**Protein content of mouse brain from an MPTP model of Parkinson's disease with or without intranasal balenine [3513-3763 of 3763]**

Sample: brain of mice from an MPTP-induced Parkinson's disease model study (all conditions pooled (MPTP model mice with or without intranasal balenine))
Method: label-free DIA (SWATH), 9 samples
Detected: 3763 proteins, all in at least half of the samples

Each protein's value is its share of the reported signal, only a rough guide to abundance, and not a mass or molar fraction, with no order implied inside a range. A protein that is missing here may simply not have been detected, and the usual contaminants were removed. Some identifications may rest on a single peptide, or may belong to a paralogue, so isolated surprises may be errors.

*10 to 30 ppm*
gene	accession
Acot1	O55137
Actl6a	Q9Z2N8
Acy3	Q91XE4
Akr1b8	P45377
Amacr	O09174
Angel2	Q8K1C0
Ankrd17	Q99NH0
Ap1s1/Ap1s2	P61967
Arr3	Q9EQP6
Asap2	Q7SIG6
C1ql3/C1ql2	Q9ESN4
Cab39l	Q9DB16
Cc2d1b	Q8BRN9
Cit	P49025
Cluh	Q5SW19
Copb1	Q9JIF7
Cpeb2	Q812E0
Cpne9	Q1RLL3
Creg1	O88668
Ctbs	Q8R242
Ctdp1	Q7TSG2
Ctnna3/Ctnna1	Q65CL1
Drg2	Q9QXB9
Eif4ebp2	P70445
Ergic1	Q9DC16
Esyt2	Q3TZZ7
Exd2	Q8VEG4
Faf2	Q3TDN2
Fez1	Q8K0X8
Flad1	Q8R123
Fmr1	P35922
Gatb	Q99JT1
Gcn1	E9PVA8
Golph3	Q9CRA5
Hacd3	Q8K2C9
Hic1	Q9R1Y5
Htra1	Q9R118
Il1rap	Q61730
Ipo4	Q8VI75
Kctd8	Q50H33
Ksr1	Q61097
Lamp2	P17047
Lman2	Q9DBH5
Lnpep	Q8C129
Macf1	Q9QXZ0
Megf9	Q8BH27
Mgst3	Q9CPU4
Mlycd	Q99J39
Mobp	Q9D2P8
Mocs3	A2BDX3
Mrfap1	Q9CQL7
Mrpl19	Q9D338
Mrpl27	Q99N92
Mrps14	Q9CR88
Mrps18a	Q99N85
Mrps7	Q80X85
Mtmr1	Q9Z2C4
Mtrf1l	Q8BJU9
Mvd	Q99JF5
Naa50	Q6PGB6
Nasp	Q99MD9
Nhlrc3	Q8CCH2
Nrip3	Q9JJR9
Nubp2	Q9R061
Oxld1	Q9CR10
Paip2b	Q91W45
Palm3	A2TJV2
Paox	Q8C0L6
Pdcl	Q9DBX2
Pex7	P97865
Pla2g12a	Q9EPR2
Plec	Q9QXS1
Pllp	Q9DCU2
Plp2	Q9R1Q7
Ppip5k1	A2ARP1
Prkag1	O54950
Prmt8	Q6PAK3
Ptpra	P18052
Pycard	Q9EPB4
Pyurf	Q9D1C3
Rad21	Q61550
Reps1	O54916
Rfk	Q8CFV9
Ric8a/Ric8b	Q3TIR3
Rimoc1	Q8BR90
RO60	O08848
Rsrc2	A2RTL5
S100a11	P50543
Sacm1l	Q9EP69
Samhd1	Q60710
Scn3a/Scn2a/Scn9a/…	A2ASI5
Sh2d5	Q8JZW5
Slc25a1	Q8JZU2
Slc25a23	Q6GQS1
Slc25a51	Q5HZI9
Slitrk1	Q810C1
Sod3	O09164
Sphk2	Q9JIA7
Srp19	Q9D7A6
Stam2	O88811
Stau2	Q8CJ67
Stxbp3	Q60770
Tmed10	Q9D1D4
Tmem109	Q3UBX0
Trappc13	Q3TIR1
Trp53i11	Q4QQM4
Txndc9	Q9CQ79
Txnl4a	P83877
Ubr4	A2AN08
Uqcr11	Q9CPX8
Usp11	Q99K46
Usp4	P35123
Vps33a	Q9D2N9
Vps37b	Q8R0J7

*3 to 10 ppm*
gene	protein_id
Abhd16a	Q9Z1Q2
Abhd6	Q8R2Y0
Adcyap1	O70176
Anapc13	Q8R034
Ankmy2	Q3TPE9
Ankrd28	Q505D1
Ap3m1	Q9JKC8
Arhgap12	Q8C0D4
Arhgap26	Q6ZQ82
Armc8	Q9DBR3
Atg5	Q99J83
Atp6v0c	P63082
Bola3	Q8CEI1
Ca5b	Q9QZA0
Capn5	O08688
Ccdc51	Q3URS9
Cd2ap	Q9JLQ0
Ces1c	P23953
Chid1	Q922Q9
Clstn3	Q99JH7
Cntn4	Q69Z26
Cobll1	Q3UMF0
Crppa	Q5RJG7
Csad	Q9DBE0
Cth	Q8VCN5
Cul2	Q9D4H8
Cyfip1	Q7TMB8
Dcx	O88809
Dgke	Q9R1C6
Dock3	Q8CIQ7
Dpf1	Q9QX66
Elp3	Q9CZX0
Emc1	Q8C7X2
Enpp7/Enpp4	Q3TIW9
Faah	O08914
Fbxo41	Q6NS60
Gldc	Q91W43
Glrx2	Q923X4
Gng10	Q9CXP8
Gprasp2	Q8BUY8
Grp	Q8R1I2
Grsf1	Q8C5Q4
Hars2	Q99KK9
Hgh1	Q8C3I8
Hid1	Q8R1F6
Hsd17b12	O70503
Hspa14	Q99M31
Htatip2	Q9Z2G9
Iars1	Q8BU30
Ighg1	P01869
Inpp5f	Q8CDA1
Itfg1	Q99KW9
Itgb1	P09055
Itgb8	Q0VBD0
Jph4	Q80WT0
Kcnma1	Q08460
Kifap3	P70188
Limd2	Q8BGB5
Lpcat4	Q6NVG1
Mboat7	Q8CHK3
Minpp1	Q9Z2L6
Mob1a/Mob1b	Q921Y0
Morn4	Q6PGF2
Mpdz	Q8VBX6
Mri1	Q9CQT1
Mrpl10	Q3TBW2
Mrpl14	Q9D1I6
Mrpl47	Q8K2Y7
Mrps11	Q9DCA2
Mrps27	Q8BK72
Mrps34	Q9JIK9
Mt-Cyb	P00158
Mtmr9	Q9Z2D0
Mtnd4	P03911
Mturn	Q8CGA4
Ndufaf7	Q9CWG8
Npl	Q9DCJ9
Nsdhl	Q9R1J0
Ogfod1	Q3U0K8
Osbpl9	A2A8Z1
Pank4	Q80YV4
Parp1	P11103
Phyhd1	Q9DB26
Pitpnm3	Q3UHE1
Pkn1	P70268
Plekhb2	Q9QZC7
Plxna1	P70206
Pnkp	Q9JLV6
Ppox	P51175
Ppp4r2	Q0VGB7
Q9CWB7	Q9CWB7
Rab3ip	Q68EF0
Rap2c	Q8BU31
Rer1	Q9CQU3
Rgs9	O54828
Rmnd5a	Q80YQ8
Rps6kc1	Q8BLK9
Rragc/Rragd	Q99K70
S1pr1	O08530
Scpep1	Q920A5
Shisa4	Q8CA71
Slc25a13	Q9QXX4
Slc27a4	Q91VE0
Smcr8	Q3UMB5
Snx18	Q91ZR2
Snx32	Q80ZJ7
Sorcs2	Q9EPR5
Stk25	Q9Z2W1
Tbc1d22a	Q8R5A6
Tceal1	Q921P9
Tmem132a	Q922P8
Tmem33	Q9CR67
Tor1aip1	Q921T2
Tor1aip2	Q9ER81
Tph2	Q8CGV2
Tpmt	O55060
Usp12/Usp46	Q9D9M2
Wdr46	Q9Z0H1
Wdr82	Q8BFQ4
Xpo1	Q6P5F9

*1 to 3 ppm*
symbol	accession
Abcd3	P55096
Afg1l	Q3V384
Atg4b	Q8BGE6
Castor2	Q8CAB8
Cpt1c	Q8BGD5
Flot2	Q60634
H2-K1/H2-Q10/H2-Q7/…	P03991
Itm2b	O89051
Magi3	Q9EQJ9
Pcsk1	P63239
Ptcd3	Q14C51
Ptprj	Q64455
Q9CPS8	Q9CPS8
Smdt1	Q9DB10
Tjp1	P39447
Vps16	Q920Q4

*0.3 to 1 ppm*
gene	accession
Hace1	Q3U0D9